## CELE_D1086.12 – DUF19 domain-containing protein, Caenorhabditis elegans [B5U8P0]

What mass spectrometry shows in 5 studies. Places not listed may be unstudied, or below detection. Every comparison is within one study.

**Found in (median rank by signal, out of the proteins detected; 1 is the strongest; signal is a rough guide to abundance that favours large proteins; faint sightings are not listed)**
adult worm: no. 1100 of 1900 (1 study)
whole organism: no. 3300 of 5300 (1 study)
whole animal: no. 3600 of 6000 (1 study)

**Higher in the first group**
day 5 vs day 1 of adulthood, wild type — whole adult C. elegans worms — 5.7x (n=4)
day 15 vs day 1 of adulthood, wild type — whole adult C. elegans worms — 3.9x (n=4)
adult day 12 vs adult day 2, both control RNAi — whole adult Caenorhabditis elegans worms fed E. coli HT115 — 1.8x (n=5)

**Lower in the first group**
mobility class C vs mobility class A — single whole aged Caenorhabditis elegans worms — quantified only in Class A (n=10)